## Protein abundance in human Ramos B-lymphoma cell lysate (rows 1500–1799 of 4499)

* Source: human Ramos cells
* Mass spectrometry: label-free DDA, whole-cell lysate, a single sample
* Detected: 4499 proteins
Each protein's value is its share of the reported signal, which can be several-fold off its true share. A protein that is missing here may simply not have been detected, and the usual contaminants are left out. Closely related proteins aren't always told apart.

Rank,Gene,Accession,Protein name,Share (ppm)
1500,TOP2A,P11388,DNA topoisomerase 2-alpha,65
1501,MRPL19,P49406,Large ribosomal subunit protein bL19m,65
1502,MAPRE2,Q15555,Microtubule-associated protein RP/EB family member 2,65
1503,BCAS2,O75934,Pre-mRNA-splicing factor SPF27,65
1504,EIF2B2,P49770,Translation initiation factor eIF2B subunit beta,65
1505,SARS2,Q9NP81,"Serine--tRNA ligase, mitochondrial",65
1506,ACADVL,P49748,"Very long-chain specific acyl-CoA dehydrogenase, mitochondrial",65
1507,LAMTOR2,Q9Y2Q5,Ragulator complex protein LAMTOR2,65
1508,DR1,Q01658,Protein Dr1,65
1509,U2SURP,O15042,U2 snRNP-associated SURP motif-containing protein,65
1510,ASF1B,Q9NVP2,Histone chaperone ASF1B,64
1511,DRG2,P55039,Developmentally-regulated GTP-binding protein 2,64
1512,ERI1,Q8IV48,3'-5' exoribonuclease 1,64
1513,PDCL3,Q9H2J4,Phosducin-like protein 3,64
1514,POLR1C,O15160,DNA-directed RNA polymerases I and III subunit RPAC1,64
1515,MAP2K3,P46734,Dual specificity mitogen-activated protein kinase kinase 3,64
1516,PRPF6,O94906,Pre-mRNA-processing factor 6,64
1517,MAN2B1,O00754,Lysosomal alpha-mannosidase,64
1518,DDX50,Q9BQ39,ATP-dependent RNA helicase DDX50,64
1519,ZFR,Q96KR1,Zinc finger RNA-binding protein,63
1520,LIG1,P18858,DNA ligase 1,63
1521,MRRF,Q96E11,"Ribosome-recycling factor, mitochondrial",63
1522,RFC1,P35251,Replication factor C subunit 1,63
1523,NUP43,Q8NFH3,Nucleoporin Nup43,63
1524,CPSF1,Q10570,Cleavage and polyadenylation specificity factor subunit 1,63
1525,XRCC4,Q13426,DNA repair protein XRCC4,63
1526,KTN1,Q86UP2,Kinectin,63
1527,EXOSC3,Q9NQT5,Exosome complex component RRP40,63
1528,NTMT1,Q9BV86,N-terminal Xaa-Pro-Lys N-methyltransferase 1,63
1529,IK,Q13123,Protein Red,63
1530,POLD3,Q15054,DNA polymerase delta subunit 3,63
1531,UQCRFS1,P47985,"Cytochrome b-c1 complex subunit Rieske, mitochondrial",63
1532,RFC2,P35250,Replication factor C subunit 2,63
1533,ACAP2,Q15057,"Arf-GAP with coiled-coil, ANK repeat and PH domain-containing protein 2",63
1534,SMARCD1,Q96GM5,SWI/SNF-related matrix-associated actin-dependent regulator of chromatin subfamily D member 1,62
1535,PAF1,Q8N7H5,RNA polymerase II-associated factor 1 homolog,62
1536,SNX6,Q9UNH7,Sorting nexin-6,62
1537,GCSH,P23434,"Glycine cleavage system H protein, mitochondrial",62
1538,ATP5ME,P56385,"ATP synthase F(0) complex subunit e, mitochondrial",62
1539,DNAJC10,Q8IXB1,DnaJ homolog subfamily C member 10,62
1540,FAM111B,Q6SJ93,Serine protease FAM111B,62
1541,MRPL41,Q8IXM3,Large ribosomal subunit protein mL41,62
1542,HDAC2,Q92769,Histone deacetylase 2,62
1543,PELP1,Q8IZL8,"Proline-, glutamic acid- and leucine-rich protein 1",62
1544,ABHD10,Q9NUJ1,"Palmitoyl-protein thioesterase ABHD10, mitochondrial",61
1545,WBP11,Q9Y2W2,WW domain-binding protein 11,61
1546,ARFIP1,P53367,Arfaptin-1,61
1547,PRPF3,O43395,U4/U6 small nuclear ribonucleoprotein Prp3,61
1548,DOK3,Q7L591,Docking protein 3,61
1549,PDE12,Q6L8Q7,"2',5'-phosphodiesterase 12",61
1550,NPC2,P61916,NPC intracellular cholesterol transporter 2,61
1551,DNM2,P50570,Dynamin-2,61
1552,MAP1B,P46821,Microtubule-associated protein 1B,61
1553,CCDC12,Q8WUD4,Coiled-coil domain-containing protein 12,61
1554,MRPL9,Q9BYD2,Large ribosomal subunit protein bL9m,61
1555,OGT,O15294,UDP-N-acetylglucosamine--peptide N-acetylglucosaminyltransferase 110 kDa subunit,61
1556,PNO1,Q9NRX1,RNA-binding protein PNO1,61
1557,HK1,P19367,Hexokinase-1,60
1558,OGFR,Q9NZT2,Opioid growth factor receptor,60
1559,BTF3L4,Q96K17,Transcription factor BTF3 homolog 4,60
1560,COLGALT1,Q8NBJ5,Procollagen galactosyltransferase 1,60
1561,PAFAH1B3,Q15102,Platelet-activating factor acetylhydrolase IB subunit alpha1,60
1562,CLPX,O76031,"ATP-dependent clpX-like chaperone, mitochondrial",60
1563,TBC1D4,O60343,TBC1 domain family member 4,60
1564,GADD45GIP1,Q8TAE8,Large ribosomal subunit protein mL64,60
1565,EIF2AK2,P19525,"Interferon-induced, double-stranded RNA-activated protein kinase",60
1566,TMED2,Q15363,Transmembrane emp24 domain-containing protein 2,60
1567,CNPY2,Q9Y2B0,Protein canopy homolog 2,60
1568,ESYT1,Q9BSJ8,Extended synaptotagmin-1,60
1569,NUP214,P35658,Nuclear pore complex protein Nup214,60
1570,PPIG,Q13427,Peptidyl-prolyl cis-trans isomerase G,60
1571,PPIE,Q9UNP9,Peptidyl-prolyl cis-trans isomerase E,60
1572,RBM4,Q9BWF3,RNA-binding protein 4,60
1573,CYC1,P08574,"Cytochrome c1, heme protein, mitochondrial",60
1574,ATP6V1E1,P36543,V-type proton ATPase subunit E 1,60
1575,LYRM7,Q5U5X0,Complex III assembly factor LYRM7,60
1576,ARF5,P84085,ADP-ribosylation factor 5,60
1577,MBD2,Q9UBB5,Methyl-CpG-binding domain protein 2,60
1578,TP53BP1,Q12888,TP53-binding protein 1,59
1579,TFCP2,Q12800,Alpha-globin transcription factor CP2,59
1580,SUMO1P1,G2XKQ0,Small ubiquitin-related modifier 5,59
1581,SMARCD2,Q92925,SWI/SNF-related matrix-associated actin-dependent regulator of chromatin subfamily D member 2,59
1582,EPS15L1,Q9UBC2,Epidermal growth factor receptor substrate 15-like 1,59
1583,SEC22B,O75396,Vesicle-trafficking protein SEC22b,59
1584,TMX1,Q9H3N1,Thioredoxin-related transmembrane protein 1,59
1585,CLINT1,Q14677,Clathrin interactor 1,59
1586,RAB35,Q15286,Ras-related protein Rab-35,59
1587,CDC123,O75794,Translation initiation factor eIF2 assembly protein,59
1588,STAT1,P42224,Signal transducer and activator of transcription 1-alpha/beta,59
1589,DIMT1,Q9UNQ2,Dimethyladenosine transferase,59
1590,LIMD2,Q9BT23,LIM domain-containing protein 2,59
1591,CTNNBL1,Q8WYA6,Beta-catenin-like protein 1,58
1592,QTRT1,Q9BXR0,Queuine tRNA-ribosyltransferase catalytic subunit 1,58
1593,TIGAR,Q9NQ88,"Fructose-2,6-bisphosphatase TIGAR",58
1594,GYG1,P46976,Glycogenin-1,58
1595,AK6,Q9Y3D8,Adenylate kinase isoenzyme 6,58
1596,GPT2,Q8TD30,Alanine aminotransferase 2,58
1597,NFATC2,Q13469,"Nuclear factor of activated T-cells, cytoplasmic 2",58
1598,PMM2,O15305,Phosphomannomutase 2,58
1599,ATP6V1G1,O75348,V-type proton ATPase subunit G 1,58
1600,PDCD11,Q14690,Protein RRP5 homolog,58
1601,PARN,O95453,Poly(A)-specific ribonuclease PARN,58
1602,GON7,Q9BXV9,EKC/KEOPS complex subunit GON7,58
1603,COX7A2,P14406,"Cytochrome c oxidase subunit 7A2, mitochondrial",58
1604,MRPL28,Q13084,Large ribosomal subunit protein bL28m,58
1605,MRPL37,Q9BZE1,Large ribosomal subunit protein mL37,58
1606,ICAM1,P05362,Intercellular adhesion molecule 1,58
1607,YTHDF2,Q9Y5A9,YTH domain-containing family protein 2,58
1608,ELOB,Q15370,Elongin-B,57
1609,GCDH,Q92947,"Glutaryl-CoA dehydrogenase, mitochondrial",57
1610,XPO5,Q9HAV4,Exportin-5,57
1611,ACO1,P21399,Cytoplasmic aconitate hydratase,57
1612,HBS1L,Q9Y450,HBS1-like protein,57
1613,PRIM1,P49642,DNA primase small subunit,57
1614,ANAPC7,Q9UJX3,Anaphase-promoting complex subunit 7,57
1615,NOP10,Q9NPE3,H/ACA ribonucleoprotein complex subunit 3,57
1616,RAVER1,Q8IY67,Ribonucleoprotein PTB-binding 1,57
1617,PCNP,Q8WW12,PEST proteolytic signal-containing nuclear protein,57
1618,RBM22,Q9NW64,Pre-mRNA-splicing factor RBM22,57
1619,UAP1,Q16222,UDP-N-acetylhexosamine pyrophosphorylase,57
1620,KCNAB2,Q13303,Voltage-gated potassium channel subunit beta-2,56
1621,BOP1,Q14137,Ribosome biogenesis protein BOP1,56
1622,MAP4K4,O95819,Mitogen-activated protein kinase kinase kinase kinase 4,56
1623,FLNB,O75369,Filamin-B,56
1624,HMBS,P08397,Porphobilinogen deaminase,56
1625,IRF4,Q15306,Interferon regulatory factor 4,56
1626,ECPAS,Q5VYK3,Proteasome adapter and scaffold protein ECM29,56
1627,CWC27,Q6UX04,Spliceosome-associated protein CWC27 homolog,56
1628,USP10,Q14694,Ubiquitin carboxyl-terminal hydrolase 10,56
1629,MME,P08473,Neprilysin,56
1630,EBNA1BP2,Q99848,Probable rRNA-processing protein EBP2,56
1631,OSBP,P22059,Oxysterol-binding protein 1,56
1632,NUCB2,P80303,Nucleobindin-2,55
1633,AP3B1,O00203,AP-3 complex subunit beta-1,55
1634,ELP1,O95163,Elongator complex protein 1,55
1635,PSME3IP1,Q9GZU8,PSME3-interacting protein,55
1636,GINS3,Q9BRX5,DNA replication complex GINS protein PSF3,55
1637,PACSIN2,Q9UNF0,Protein kinase C and casein kinase substrate in neurons protein 2,55
1638,CCDC25,Q86WR0,Coiled-coil domain-containing protein 25,55
1639,USP15,Q9Y4E8,Ubiquitin carboxyl-terminal hydrolase 15,55
1640,SPAG9,O60271,C-Jun-amino-terminal kinase-interacting protein 4,55
1641,RBM10,P98175,RNA-binding protein 10,55
1642,HMCES,Q96FZ2,Abasic site processing protein HMCES,55
1643,SLC44A1,Q8WWI5,Choline transporter-like protein 1,55
1644,NUP210,Q8TEM1,Nuclear pore membrane glycoprotein 210,55
1645,TRIR,Q9BQ61,Telomerase RNA component interacting RNase,54
1646,PAPOLA,P51003,Poly(A) polymerase alpha,54
1647,SLC25A11,Q02978,Mitochondrial 2-oxoglutarate/malate carrier protein,54
1648,ST14,Q9Y5Y6,Suppressor of tumorigenicity 14 protein,54
1649,PPP2R5D,Q14738,Serine/threonine-protein phosphatase 2A 56 kDa regulatory subunit delta isoform,54
1650,UCK2,Q9BZX2,Uridine-cytidine kinase 2,54
1651,PCYT2,Q99447,Ethanolamine-phosphate cytidylyltransferase,54
1652,POLA2,Q14181,DNA polymerase alpha subunit B,54
1653,MRPS34,P82930,Small ribosomal subunit protein mS34,54
1654,PPIL4,Q8WUA2,Peptidyl-prolyl cis-trans isomerase-like 4,54
1655,RIDA,P52758,2-iminobutanoate/2-iminopropanoate deaminase,54
1656,MS4A1,P11836,B-lymphocyte antigen CD20,54
1657,MRPS30,Q9NP92,Large ribosomal subunit protein mL65,54
1658,PPT1,P50897,Palmitoyl-protein thioesterase 1,54
1659,WBP2,Q969T9,WW domain-binding protein 2,54
1660,MRPS2,Q9Y399,Small ribosomal subunit protein uS2m,54
1661,DDX24,Q9GZR7,ATP-dependent RNA helicase DDX24,54
1662,LMAN1,P49257,Protein ERGIC-53,54
1663,CKAP4,Q07065,Cytoskeleton-associated protein 4,53
1664,UBE2S,Q16763,Ubiquitin-conjugating enzyme E2 S,53
1665,BCKDHB,P21953,"2-oxoisovalerate dehydrogenase subunit beta, mitochondrial",53
1666,IGBP1,P78318,Immunoglobulin-binding protein 1,53
1667,UBE2R2,Q712K3,Ubiquitin-conjugating enzyme E2 R2,53
1668,PPP1CC,P36873,Serine/threonine-protein phosphatase PP1-gamma catalytic subunit,53
1669,HARS2,P49590,"Histidine--tRNA ligase, mitochondrial",53
1670,ZC3H14,Q6PJT7,Zinc finger CCCH domain-containing protein 14,53
1671,CGGBP1,Q9UFW8,CGG triplet repeat-binding protein 1,53
1672,PHPT1,Q9NRX4,14 kDa phosphohistidine phosphatase,53
1673,NAXE,Q8NCW5,NAD(P)H-hydrate epimerase,53
1674,ACYP1,P07311,Acylphosphatase-1,53
1675,SMNDC1,O75940,Survival of motor neuron-related-splicing factor 30,53
1676,SURF4,O15260,Surfeit locus protein 4,53
1677,STT3A,P46977,Dolichyl-diphosphooligosaccharide--protein glycosyltransferase subunit STT3A,53
1678,DDX54,Q8TDD1,ATP-dependent RNA helicase DDX54,53
1679,STAMBP,O95630,STAM-binding protein,53
1680,THOC1,Q96FV9,THO complex subunit 1,53
1681,DCTN1,Q14203,Dynactin subunit 1,53
1682,NIPSNAP1,Q9BPW8,Protein NipSnap homolog 1,53
1683,ACBD3,Q9H3P7,Golgi resident protein GCP60,52
1684,MRPL38,Q96DV4,Large ribosomal subunit protein mL38,52
1685,TOMM20,Q15388,Mitochondrial import receptor subunit TOM20 homolog,52
1686,WDR82,Q6UXN9,WD repeat-containing protein 82,52
1687,TACC3,Q9Y6A5,Transforming acidic coiled-coil-containing protein 3,52
1688,OGFOD1,Q8N543,Prolyl 3-hydroxylase OGFOD1,52
1689,RPP30,P78346,Ribonuclease P protein subunit p30,52
1690,XPO7,Q9UIA9,Exportin-7,52
1691,ASF1A,Q9Y294,Histone chaperone ASF1A,52
1692,VPS4B,O75351,Vacuolar protein sorting-associated protein 4B,52
1693,RB1,P06400,Retinoblastoma-associated protein,52
1694,PGRMC1,O00264,Membrane-associated progesterone receptor component 1,52
1695,SEC23A,Q15436,Protein transport protein Sec23A,52
1696,WDR18,Q9BV38,WD repeat-containing protein 18,52
1697,QTRT2,Q9H974,Queuine tRNA-ribosyltransferase accessory subunit 2,52
1698,ABCF3,Q9NUQ8,ATP-binding cassette sub-family F member 3,51
1699,KDM1A,O60341,Lysine-specific histone demethylase 1A,51
1700,IVD,P26440,"Isovaleryl-CoA dehydrogenase, mitochondrial",51
1701,TM9SF3,Q9HD45,Transmembrane 9 superfamily member 3,51
1702,RBM27,Q9P2N5,RNA-binding protein 27,51
1703,RRP1,P56182,Ribosomal RNA processing protein 1 homolog A,51
1704,CIAO1,O76071,Probable cytosolic iron-sulfur protein assembly protein CIAO1,51
1705,SLC25A4,P12235,ADP/ATP translocase 1,51
1706,WDFY4,Q6ZS81,WD repeat- and FYVE domain-containing protein 4,51
1707,TRAPPC4,Q9Y296,Trafficking protein particle complex subunit 4,51
1708,SNX3,O60493,Sorting nexin-3,51
1709,PDS5B,Q9NTI5,Sister chromatid cohesion protein PDS5 homolog B,51
1710,RSL24D1,Q9UHA3,Probable ribosome biogenesis protein RLP24,51
1711,DBR1,Q9UK59,Lariat debranching enzyme,51
1712,LRRC40,Q9H9A6,Leucine-rich repeat-containing protein 40,51
1713,NOSIP,Q9Y314,Nitric oxide synthase-interacting protein,51
1714,NELFE,P18615,Negative elongation factor E,51
1715,SSR4,P51571,Translocon-associated protein subunit delta,51
1716,TBL3,Q12788,Transducin beta-like protein 3,51
1717,COTL1,Q14019,Coactosin-like protein,51
1718,TBCE,Q15813,Tubulin-specific chaperone E,51
1719,DHPS,P49366,Deoxyhypusine synthase,51
1720,HPF1,Q9NWY4,Histone PARylation factor 1,50
1721,SCAMP3,O14828,Secretory carrier-associated membrane protein 3,50
1722,TNPO3,Q9Y5L0,Transportin-3,50
1723,BDH2,Q9BUT1,Dehydrogenase/reductase SDR family member 6,50
1724,POLD2,P49005,DNA polymerase delta subunit 2,50
1725,RTN4,Q9NQC3,Reticulon-4,50
1726,YLPM1,P49750,YLP motif-containing protein 1,50
1727,CAPNS1,P04632,Calpain small subunit 1,50
1728,FKBP8,Q14318,Peptidyl-prolyl cis-trans isomerase FKBP8,50
1729,CHAMP1,Q96JM3,Chromosome alignment-maintaining phosphoprotein 1,50
1730,SLC2A5,P22732,"Solute carrier family 2, facilitated glucose transporter member 5",50
1731,PCID2,Q5JVF3,PCI domain-containing protein 2,50
1732,ANKRD13A,Q8IZ07,Ankyrin repeat domain-containing protein 13A,50
1733,IPO9,Q96P70,Importin-9,50
1734,STK10,O94804,Serine/threonine-protein kinase 10,50
1735,AFG3L2,Q9Y4W6,Mitochondrial inner membrane m-AAA protease component AFG3L2,50
1736,CNPY3,Q9BT09,Protein canopy homolog 3,50
1737,LRBA,P50851,Lipopolysaccharide-responsive and beige-like anchor protein,50
1738,NUP155,O75694,Nuclear pore complex protein Nup155,49
1739,PEF1,Q9UBV8,Peflin,49
1740,SYPL1,Q16563,Synaptophysin-like protein 1,49
1741,TOMM40,O96008,Mitochondrial import receptor subunit TOM40 homolog,49
1742,NUP37,Q8NFH4,Nucleoporin Nup37,49
1743,LMNB2,Q03252,Lamin-B2,49
1744,SORL1,Q92673,Sortilin-related receptor,49
1745,GET3,O43681,ATPase GET3,49
1746,UBLCP1,Q8WVY7,Ubiquitin-like domain-containing CTD phosphatase 1,49
1747,NUDCD2,Q8WVJ2,NudC domain-containing protein 2,49
1748,EML4,Q9HC35,Echinoderm microtubule-associated protein-like 4,49
1749,MTA3,Q9BTC8,Metastasis-associated protein MTA3,49
1750,SH3KBP1,Q96B97,SH3 domain-containing kinase-binding protein 1,49
1751,ZC3H11A,O75152,Zinc finger CCCH domain-containing protein 11A,49
1752,ARHGEF2,Q92974,Rho guanine nucleotide exchange factor 2,49
1753,NT5C2,P49902,Cytosolic purine 5'-nucleotidase,49
1754,FANCI,Q9NVI1,Fanconi anemia group I protein,49
1755,MTPN,P58546,Myotrophin,49
1756,UBXN1,Q04323,UBX domain-containing protein 1,49
1757,FNTA,P49354,Protein farnesyltransferase/geranylgeranyltransferase type-1 subunit alpha,49
1758,GPD1L,Q8N335,Glycerol-3-phosphate dehydrogenase 1-like protein,49
1759,DDX47,Q9H0S4,Probable ATP-dependent RNA helicase DDX47,49
1760,ACSF3,Q4G176,"Malonate--CoA ligase ACSF3, mitochondrial",49
1761,SRP54,P61011,Signal recognition particle subunit SRP54,49
1762,PPP6R1,Q9UPN7,Serine/threonine-protein phosphatase 6 regulatory subunit 1,48
1763,RNF114,Q9Y508,E3 ubiquitin-protein ligase RNF114,48
1764,SAMHD1,Q9Y3Z3,Deoxynucleoside triphosphate triphosphohydrolase SAMHD1,48
1765,AACS,Q86V21,Acetoacetyl-CoA synthetase,48
1766,HUWE1,Q7Z6Z7,E3 ubiquitin-protein ligase HUWE1,48
1767,NDUFA9,Q16795,"NADH dehydrogenase [ubiquinone] 1 alpha subcomplex subunit 9, mitochondrial",48
1768,ZNRD2,O60232,Protein ZNRD2,48
1769,PITHD1,Q9GZP4,PITH domain-containing protein 1,48
1770,SCAF4,O95104,SR-related and CTD-associated factor 4,48
1771,TPRKB,Q9Y3C4,EKC/KEOPS complex subunit TPRKB,48
1772,STAT3,P40763,Signal transducer and activator of transcription 3,48
1773,NCKAP1L,P55160,Nck-associated protein 1-like,48
1774,EXOSC10,Q01780,Exosome complex component 10,48
1775,MRPS5,P82675,Small ribosomal subunit protein uS5m,48
1776,NIT1,Q86X76,Deaminated glutathione amidase,48
1777,CDC40,O60508,Pre-mRNA-processing factor 17,47
1778,ADI1,Q9BV57,Acireductone dioxygenase,47
1779,IL16,Q14005,Pro-interleukin-16,47
1780,CNP,P09543,"2',3'-cyclic-nucleotide 3'-phosphodiesterase",47
1781,SYAP1,Q96A49,Synapse-associated protein 1,47
1782,MRPL27,Q9P0M9,Large ribosomal subunit protein bL27m,47
1783,ZCCHC8,Q6NZY4,Zinc finger CCHC domain-containing protein 8,47
1784,UFC1,Q9Y3C8,Ubiquitin-fold modifier-conjugating enzyme 1,47
1785,BICD2,Q8TD16,Protein bicaudal D homolog 2,47
1786,ARHGAP1,Q07960,Rho GTPase-activating protein 1,47
1787,FDXR,P22570,"NADPH:adrenodoxin oxidoreductase, mitochondrial",47
1788,PPP4R3A,Q6IN85,Serine/threonine-protein phosphatase 4 regulatory subunit 3A,47
1789,SEC61G,P60059,Protein transport protein Sec61 subunit gamma,47
1790,DRAP1,Q14919,Dr1-associated corepressor,47
1791,GATAD2A,Q86YP4,Transcriptional repressor p66-alpha,47
1792,UNC45A,Q9H3U1,Protein unc-45 homolog A,47
1793,GMPR2,Q9P2T1,GMP reductase 2,47
1794,CSTF1,Q05048,Cleavage stimulation factor subunit 1,47
1795,BABAM2,Q9NXR7,BRISC and BRCA1-A complex member 2,47
1796,BROX,Q5VW32,BRO1 domain-containing protein BROX,47
1797,MPI,P34949,Mannose-6-phosphate isomerase,47
1798,NT5C,Q8TCD5,"5'(3')-deoxyribonucleotidase, cytosolic type",47
1799,AP3M1,Q9Y2T2,AP-3 complex subunit mu-1,47